**Trrap (Transformation/transcription domain-associated protein) in Mus musculus**

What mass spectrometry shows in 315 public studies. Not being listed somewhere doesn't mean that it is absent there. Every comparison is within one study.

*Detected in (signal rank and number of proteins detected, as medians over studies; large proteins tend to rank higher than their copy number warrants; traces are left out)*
- ML-1 cells; #240 of 7000 (1 study)
- embryo head; #290 of 7400 (1 study)
- Th17 cells; #350 of 6000 (1 study)
- MH22a cells; #450 of 6300 (1 study)
- N9 microglia; #500 of 6300 (1 study)
- NSC-34 cells; #560 of 6300 (1 study)
- T cells; #710 of 6100 (3 studies, 440 to 3200)
- Th2 cells; #830 of 7200 (2 studies, 730 to 930)
- anterior presomitic mesoderm; #940 of 7500 (1 study)
- somites; #950 of 7500 (1 study)
- blood myeloid cells; #850 of 6000 (1 study)
- activated CD4+ T cells; #780 of 4600 (2 studies, 700 to 860)
- cortical astrocytes; #940 of 6500 (1 study)
- spleen B cells; #910 of 5900 (2 studies, 760 to 1100)
- lymph node T cells; #1000 of 7000 (1 study)
- posterior presomitic mesoderm; #1100 of 7400 (1 study)
- B16-F10 cells; #1200 of 7400 (1 study)
- B cells; #1100 of 6000 (3 studies, 90 to 1900)
- activated B cells; #1200 of 7800 (2 studies, 840 to 1600)
- neocortex; #990 of 5100 (1 study)
- colon epithelium (Mus musculus with Citrobacter rodentium); #1100 of 6300 (1 study)
- blood progenitor cells; #1300 of 8300 (1 study)
- late 2-cell embryo; #1000 of 5200 (2 studies, 680 to 1400)
- late 1-cell embryo; #1100 of 5200 (2 studies, 760 to 1400)
- naive CD4+ T cells; #980 of 4200 (2 studies, 910 to 1100)
- embryo; #1200 of 5700 (1 study)
- AML cells; #1200 of 5600 (1 study)
- cortical neurons (Mus musculus with West Nile virus); #1100 of 4800 (1 study)
- head; #1200 of 5800 (1 study)
- MutuDC cells; #1300 of 6400 (1 study)
- spermatogonia; #1300 of 5900 (2 studies, 1100 to 1400)
- CD4+ T cells; #1400 of 7100 (6 studies, 480 to 2400)
- Hepa 1-6 cells; #1600 of 7800 (1 study)
- primary neurons; #1800 of 9200 (1 study)
- kidney glomerulus; #1800 of 8800 (1 study)
- retinal progenitor cells; #1300 of 4700 (1 study)
- bone marrow inflammatory monocytes; #1600 of 6700 (1 study)
- CD8+ T cells; #1700 of 6800 (10 studies, middle half 780 to 2900)
- forebrain; #1800 of 7600 (1 study)
- bone marrow pro/pre-B cells; #1300 of 4200 (1 study)
- MIN6 cells; #1900 of 8300 (1 study)
- round spermatids; #1800 of 7000 (1 study)
- preosteoclasts; #1600 of 5600 (1 study)
- fibroblasts; #1700 of 6400 (2 studies, 1600 to 1800)
- mast cells; #1800 of 6600 (1 study)
- naive CD8+ T cells; #1500 of 4700 (2 studies, 1500 to 1600)
- gastruloids; #1600 of 5000 (1 study)
- GT1-7 cells; #1500 of 4200 (1 study)
- cortical GFP-negative cells; #1400 of 3900 (2 studies, 620 to 2300)
- MEF cells; #1700 of 5100 (1 study)
- glomeruli; #2400 of 9700 (1 study)
- spermatocytes; #2000 of 7000 (1 study)
- KP-1 cells; #1500 of 3600 (1 study)
- Ba/F3 cells; #1900 of 5300 (2 studies, 1500 to 2200)
- preMegE bone marrow progenitors; #1700 of 4200 (1 study)
- Neuro-2a cells; #2200 of 7200 (2 studies, 1500 to 3000)
- retina; #2000 of 6100 (5 studies, 1800 to 4100)
- mini-oocytes; #2000 of 6000 (1 study)
- spinal cord stem cell cultures; #1800 of 4900 (1 study)
- liver sinusoidal endothelial cells; #2100 of 6500 (1 study)
- glomerular endothelial cells; #1700 of 4000 (1 study)
- bone marrow; #2200 of 6200 (3 studies, 1700 to 3200)
- hepatoma cells; #2600 of 8600 (1 study)
- activated splenocytes; #2000 of 5000 (1 study)
- preCFU-E bone marrow progenitors; #1900 of 4400 (1 study)
- cytotoxic T cells; #2300 of 6600 (5 studies, 1500 to 2900)
- mesangial cells; #1700 of 3500 (1 study)
- cortical neurons; #2200 of 5800 (6 studies, 1000 to 4000)
- LM3 cells; #2200 of 5800 (1 study)
- embryonic stem cells; #2100 of 5100 (20 studies, middle half 1400 to 2900)
- LLC cells; #2200 of 5500 (1 study)
- forebrain excitatory neurons; #2000 of 4700 (1 study)
- fetal liver HSPCs; #1800 of 3800 (1 study)
- mIMCD-3 cells; #2100 of 5100 (2 studies, 1100 to 3100)
- muscle stem cells; #2500 of 6900 (1 study)
- embryonic fibroblasts; #2400 of 6500 (15 studies, middle half 1500 to 3700)
- lung neutrophils; #1900 of 4000 (2 studies, 1500 to 2400)
- thymus; #2700 of 7900 (2 studies, 2600 to 2800)
- lineage-negative bone marrow cells; #1900 of 4000 (1 study)
- KPK cells; #1900 of 3700 (1 study)
- kidney medullary cells; #2000 of 4200 (1 study)
- neural retina; #2500 of 6200 (2 studies, 2400 to 2500)
- testis; #2700 of 7200 (5 studies, 1000 to 5200)
- neural stem cells; #2600 of 6500 (2 studies)
- podocytes; #2400 of 5500 (2 studies, 2300 to 2600)
- NIH-3T3 cells; #2700 of 6800 (3 studies, 2200 to 3900)
- cancer-associated fibroblasts; #2500 of 5500 (1 study)
- cerebral cortex; #2900 of 7600 (2 studies, 1600 to 4200)
- lung tumor; #2400 of 5000 (2 studies, 1500 to 3200)
- natural killer cells; #2300 of 4600 (1 study)
- pluripotent stem cells; #2800 of 7000 (1 study)
- Hoxb8 progenitor cells; #2300 of 4800 (1 study)
- IMG microglial cells; #3000 of 7700 (2 studies, 2400 to 3600)
- spinal cord neural stem cells; #2500 of 5400 (1 study)
- bone marrow-derived macrophages; #2800 of 6500 (3 studies, 2200 to 4100)
- bone marrow neutrophils; #2200 of 4100 (2 studies, 1600 to 2800)
- colon epithelial cells; #2600 of 5800 (4 studies, 990 to 3000)
- Hoxb8-derived neutrophils; #2200 of 3900 (1 study)
- microglia; #2900 of 7000 (5 studies, 1200 to 3300)
- blood basophils; #2100 of 3700 (1 study)
- peritoneal mast cells; #2400 of 4700 (1 study)
- subcutaneous adipose tissue; #3300 of 8700 (1 study)
- visceral adipose tissue; #3300 of 8700 (1 study)
- alveolar macrophages; #2200 of 4000 (1 study)
- hippocampus; #2800 of 6000 (11 studies, middle half 2700 to 4100)
- prefrontal cortex; #2800 of 6200 (1 study)
- inhibitory forebrain neurons; #2200 of 3800 (1 study)
- Pfa1 cells; #2300 of 4100 (1 study)
- spleen; #3100 of 7000 (10 studies, middle half 2300 to 3600)
- glomerulus; #3200 of 7200 (2 studies, 1700 to 4700)
- AML12 cells; #2900 of 5800 (2 studies, 1900 to 3900)
- T-cell blasts; #2500 of 4100 (1 study)
- cortical cultures; #2500 of 4200 (1 study)
- marginal zone B cells; #2700 of 4900 (1 study)
- splenic marginal zone B cells; #2700 of 4900 (1 study)
- liver endothelial cells; #2500 of 4100 (1 study)
- B16 cells; #3000 of 5600 (1 study)
- spinal cord macrophages; #3600 of 8400 (1 study)
- primary myoblasts; #2800 of 5000 (2 studies, 2200 to 3400)
- bEnd.3 cells; #2900 of 5300 (2 studies, 2600 to 3200)
- thalamus; #3800 of 8800 (1 study)
- ileum; #3100 of 6100 (1 study)
- kidney; #3200 of 6300 (6 studies, 1500 to 4600)
- heart; #3100 of 5900 (6 studies, 1300 to 4500)
- ovary; #3400 of 6900 (2 studies, 2300 to 4600)
- bone marrow monocytes; #2700 of 4100 (1 study)
- frontal cortex; #3100 of 5400 (2 studies, 1900 to 4200)
- γδT17 cells; #3300 of 6100 (1 study)
- striatum; #3400 of 6500 (3 studies, 2000 to 4500)
- brown adipose tissue; #3800 of 7900 (1 study)
- pancreas; #3800 of 7900 (1 study)
- brain; #3700 of 7200 (10 studies, middle half 3000 to 4000)
- cerebellum; #3600 of 6600 (3 studies, 3300 to 3600)
- hepatocytes; #3900 of 7700 (2 studies, 3400 to 4300)
- CLU177 cells; #2800 of 4100 (1 study)
- tenocytes; #3500 of 6200 (1 study)
- astrocytes; #3700 of 6800 (2 studies, 3100 to 4200)
- small intestine; #3700 of 6900 (1 study)
- lung; #3600 of 6500 (10 studies, middle half 2300 to 4100)
- peritoneal exudate cells; #3100 of 4700 (1 study)
- C2C12 cells; #3500 of 6100 (2 studies, 3100 to 3900)
- liver; #3800 of 7100 (16 studies, middle half 3300 to 4300)
- hematopoietic progenitor cells; #3700 of 6600 (1 study)
- cardiac outflow tract; #3600 of 6200 (1 study)
- cortex; #3700 of 6700 (1 study)
- J774A.1 cells; #3500 of 5900 (1 study)
- lung fibroblasts; #3900 of 7100 (1 study)
- embryonic cerebral cortex; #3600 of 6200 (2 studies, 3000 to 4300)
- RAW264.7 cells; #3200 of 4900 (1 study)
- skin fibroblasts; #3400 of 5400 (1 study)
- immortalized macrophages; #3200 of 4900 (1 study)
- hippocampal neurons; #4200 of 8000 (1 study)
- distal colon; #3600 of 6000 (1 study)
- midbrain; #3400 of 5100 (1 study)
- lung adenocarcinoma cells; #3500 of 5500 (1 study)
- CGR8 cells; #3700 of 6000 (1 study)
- pancreatic cancer cells; #4100 of 7100 (1 study)
- paw skin; #4100 of 6900 (2 studies, 3000 to 5200)
- kidney tubules; #3700 of 5600 (1 study)
- immortalized bone marrow-derived macrophages; #3900 of 6300 (1 study)
- adipose tissue; #4000 of 6500 (1 study)
- brain endothelial cells; #4000 of 6400 (2 studies, 3500 to 4400)
- BMA3.1A7 cells; #3700 of 5500 (1 study)
- proximal colon; #3800 of 5900 (1 study)
- E0771 cells; #3900 of 6000 (1 study)
- thoracic aorta; #4700 of 7900 (1 study)
- stomach; #4700 of 7700 (2 studies, 4500 to 4900)
- intestinal epithelial cells; #4600 of 7300 (1 study)
- BV-2 cells; #4200 of 6200 (3 studies, 2900 to 5400)
- peritoneal macrophages; #4500 of 6800 (1 study)
- pancreatic islets; #5000 of 8500 (2 studies, 4400 to 5700)
- dorsal root ganglion; #5400 of 8800 (2 studies, 4700 to 6100)
- colon; #5600 of 8800 (3 studies, 3800 to 6100)

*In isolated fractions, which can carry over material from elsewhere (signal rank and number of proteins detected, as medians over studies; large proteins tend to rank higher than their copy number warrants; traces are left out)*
- brain endothelial cells, extracellular vesicles; #95 of 4900 (1 study)
- forebrain excitatory neurons, nucleus; #97 of 2100 (1 study)
- brain, pericentric heterochromatin; #260 of 2800 (1 study)
- early differentiated embryonic stem cells, chromatin; #420 of 4200 (1 study)
- liver, pericentric heterochromatin; #300 of 2100 (1 study)
- embryonic stem cells, chromatin; #410 of 3500 (5 studies, 230 to 660)
- embryonic stem cells, nuclear extract; #390 of 3200 (2 studies, 180 to 610)
- epiblast stem cells, chromatin; #550 of 4000 (1 study)
- pluripotent stem cells, chromatin; #730 of 5600 (1 study)
- neocortex, 80S ribosomes; #500 of 2200 (1 study)
- embryonic stem cells, nucleus; #660 of 3600 (2 studies, 550 to 770)
- C2C12 cells, nucleus; #910 of 5800 (1 study)
- brain, nucleus; #680 of 3100 (1 study)
- liver, nucleus; #700 of 2800 (1 study)
- pancreas, soluble fraction; #1000 of 4000 (1 study)
- cerebral cortex, synaptoneurosomes; #2300 of 8600 (1 study)
- bone marrow, membranes; #2400 of 8900 (1 study)

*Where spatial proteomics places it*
- nucleus, including nuclear pore complex; cortical neurons
- nuclear chromatin; E14TG2a cells
- chromatin; E14TG2a cells

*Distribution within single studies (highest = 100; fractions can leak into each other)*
- glomerular endothelial cells 100, mesangial cells 90, podocytes 44
- MII oocytes 100, late 1-cell embryo 71, late 2-cell embryo 64, 4-cell embryo 18, down to blastocyst 4
- microglia 100, BV-2 cells 15, cultured microglia 14
- paw skin 100, dorsal root ganglion 49, dorsal spinal cord 17
- fractions of neural stem cells: nucleus 100, whole 28, cytosol 11
- fractions of 4T1 cells: small extracellular vesicles 100, blebbisomes 44, large extracellular vesicles 42, 2800 g pellet 36

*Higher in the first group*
- mouse embryonic fibroblasts and early iPSC colonies during reprogramming with Yamanaka factors; CYLD-deficient vs wild-type, day 4 of reprogramming: 1.7-fold (n=3)
- chromatin purified by SPACE from 46C mouse embryonic stem cells; 2i + LIF medium vs serum + LIF medium: 1.6-fold (n=2)
- late 1-cell embryos of B6D2F1 mice vs metaphase II oocytes of B6D2F1 mice; late 1-cell embryos vs MII oocytes: 32-fold (n=2)
- oocyte-like cells (mini-oocytes) induced in culture from mouse embryonic stem cells vs fully grown oocytes collected from ovaries of mice; 4F mini-oocytes (day 21) vs in vivo fully grown oocytes: 4.7-fold (n=3)
- oocyte-like cells (mini-oocytes) induced in culture from mouse embryonic stem cells vs fully grown oocytes collected from ovaries of mice; 8F mini-oocytes (day 21) vs in vivo fully grown oocytes: 4.9-fold (n=3)
- retina of mice; Ddx41 KI/KI knock-in vs wild type: 1.8-fold (n=3)
- sorted male germ cells from mouse testis; early pachytene vs zygotene spermatocytes: 2-fold (n=3)

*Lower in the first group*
- primary B cells from mouse lymph nodes, activated in culture; LPS + IL-4 stimulation vs naive: 1.8-fold (n=3)
- primary B cells from mouse lymph nodes; activated vs naive: 1.5-fold (n=3)
- brain of C57BL/6J mice; 4 weeks vs 1 week of age: 1.6-fold (n=9)
- decellularized extracellular matrix of colon from mice; DSS colitis day 80 vs healthy: 1.6-fold (n=5)
- cultured mouse cells with mutant ZNG1 vs cultured mouse cells with wild-type ZNG1; ZNG1 mutant vs wild type, both with Beng50: 1.9-fold (n=4)
- immortalized bone-marrow-derived macrophages from mice; Pam3CSK4 priming then transfected Kdo2-lipid A vs untreated: 3.1-fold (n=3)
- kidney of C57BL/6J mice; 4 weeks vs 1 week of age: 1.5-fold (n=10)
- cultured primary mouse mast cells; IL-4 vs untreated: 1.9-fold (n=4)
- cultured primary mouse mast cells; IgE and IL-4 vs untreated: 1.6-fold (n=4)
- cultured primary mouse mast cells; IL-4 and IL-33 vs untreated: 1.9-fold (n=4)
- cultured primary mouse mast cells; IgE, IL-4 and IL-33 vs untreated: 1.8-fold (n=4)
- neocortex lysate of CD-1 mice; P0 vs E17: 1.9-fold (n=3)
- primary myoblasts isolated from mouse gastrocnemius muscle and expanded in culture; ERK inhibitor (24 h) vs DMSO: 2.8-fold (n=3)

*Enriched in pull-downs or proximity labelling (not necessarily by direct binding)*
- anti-FLAG pull-downs from nuclear extracts of mouse embryonic stem cells; Flag-SUZ12-L pull-down vs untagged Suz12 knockout: 13-fold (n=3)
- GFP-trap pull-downs from mouse embryonic stem cells carrying inducible TELS1-V5-GFP; TELS1-V5-GFP induced pull-down vs uninduced control pull-down: quantified only in TELS1 induced (n=2)
- anti-FLAG pull-downs from hippocampal nuclear extracts of kainic acid-injected 6-week-old mice; NPAS4-FLAG-HA pull-down vs wild-type control pull-down: quantified only in NPAS4 bait (n=3)
- immunoprecipitates from liver nuclear extracts of mice; anti-PER2 immunoprecipitation vs IgG control, wild-type extract: 2.9-fold (n=2)
- immunoprecipitates from liver nuclear extracts of mice; anti-PER2 immunoprecipitation from wild-type vs Per1/2 knockout extract: 2.3-fold (n=2)

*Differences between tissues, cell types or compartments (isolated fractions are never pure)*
- Mus musculus; brain capillary fraction vs whole brain lysate: 3.6-fold higher (n=4)
- fractions of E14 mouse embryonic stem cells; nuclear extract vs cytosolic fraction: quantified only in Nuclear extract (n=2)
- Mus musculus; liver vs brain: 1.4-fold lower (n=2)
- mouse neural stem cells; nucleus vs whole cell input: 3.6-fold higher (n=4)
- mouse neural stem cells; nucleus vs cytosol: 8.9-fold higher (n=4)
- Mus musculus; podocytes vs endothelial cells: 2.1-fold lower (n=5)
- Mus musculus; thymus vs spleen: 3.3-fold lower (n=3)

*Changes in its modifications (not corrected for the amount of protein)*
- S1251 phosphorylation (Q80YV3): hippocampus of adult male C57BL/6N mice; pilocarpine-induced status epilepticus vs mock treatment, both 4 h after, diazepam given to both: 2.8-fold higher (n=4)
- S1251 phosphorylation (Q80YV3): hippocampus of adult male C57BL/6N mice; pilocarpine-induced status epilepticus vs mock treatment, both 24 h after, diazepam given to both: 1.5-fold higher (n=4)
- S1253 phosphorylation (Q80YV3): hippocampus of adult male C57BL/6N mice; pilocarpine-induced status epilepticus vs mock treatment, both 4 h after, diazepam given to both: 2-fold higher (n=4)
- S1253 phosphorylation (Q80YV3): hippocampus of adult male C57BL/6N mice; pilocarpine-induced status epilepticus vs mock treatment, both 24 h after, diazepam given to both: 1.6-fold higher (n=4)
- S749 phosphorylation (Q80YV3): mouse 3T3-L1 adipocytes differentiated in culture; insulin (100 nM, 10 min) vs no insulin, in MPQ-treated cells: 4.3-fold lower (n=4)
- S749 phosphorylation (Q80YV3): mouse 3T3-L1 adipocytes differentiated in culture; dexamethasone vs untreated, both insulin-stimulated: 1.6-fold lower (n=4)
- S749 phosphorylation (Q80YV3): mouse 3T3-L1 adipocytes differentiated in culture; TNF vs untreated, both insulin-stimulated: 2.3-fold lower (n=4)
- S749 phosphorylation (Q80YV3): ULK1/ULK2 double knockout mouse embryonic fibroblasts; HBSS starvation (1 h) vs fed DMEM, in ULK1-re-expressing cells: 1.6-fold lower (n=5)
- S749 phosphorylation (Q80YV3): mouse embryonic stem cells grown in SILAC medium; etoposide (0.5 µM, 4 h) vs untreated: 3.8-fold higher (n=2)
- S749 phosphorylation (Q80YV3): cultured hippocampal neurons from mouse embryos (DIV21); high KCl (56 mM, 5 min) vs low KCl (5.6 mM, 5 min): 1.7-fold higher (n=4)
- S749 phosphorylation (Q80YV3): quiescent primary lung fibroblasts from mice, grown to confluence in culture; 450 mOsm/l medium vs 350 mOsm/l control, both at 37 °C: 1.8-fold lower (n=2)
- S749 phosphorylation (Q80YV3): quiescent primary lung fibroblasts from mice, grown to confluence in culture; 32 °C vs 37 °C, both in 350 mOsm/l medium: 2.1-fold lower (n=2)
- S76 phosphorylation (Q80YV3): muscle bundles of mice; compound 258 (2 h) vs vehicle (2 h): 9.9-fold higher (n=5)
- S76 phosphorylation (Q80YV3): muscle bundles of mice; compound 258 (30 min) vs vehicle (30 min): 8.1-fold higher (n=5)
- S775 phosphorylation (Q80YV3): mouse 3T3-L1 adipocytes differentiated in culture; insulin (100 nM, 10 min) vs no insulin, in control cells: 2.5-fold higher (n=6)
- S775 phosphorylation (Q80YV3): mouse 3T3-L1 adipocytes differentiated in culture; insulin (100 nM, 10 min) vs no insulin, in antimycin A-treated cells: 3.2-fold higher (n=4)
- S775 phosphorylation (Q80YV3): mouse 3T3-L1 adipocytes differentiated in culture; TNF vs untreated, both insulin-stimulated: 2-fold lower (n=4)
- S775 phosphorylation (Q80YV3): mouse Ba/F3 pro-B cells expressing JAK2; ruxolitinib and EPO vs EPO alone, wild-type JAK2: 3.1-fold lower (n=4)
- S775 phosphorylation (Q80YV3): mouse Ba/F3 pro-B cells expressing JAK2 V617F; MEK inhibitor vs DMSO: 2.5-fold lower (n=4)
- S775 phosphorylation (Q80YV3): mouse Ba/F3 cells expressing FLT3-ITD with the insertion in the juxtamembrane domain; quizartinib (1.5 h) vs untreated: 4.2-fold lower (n=4)
- S775 phosphorylation (Q80YV3): cultured hippocampal neurons from mouse embryos (DIV21); high KCl (56 mM, 5 min) vs low KCl (5.6 mM, 5 min): 2.1-fold higher (n=4)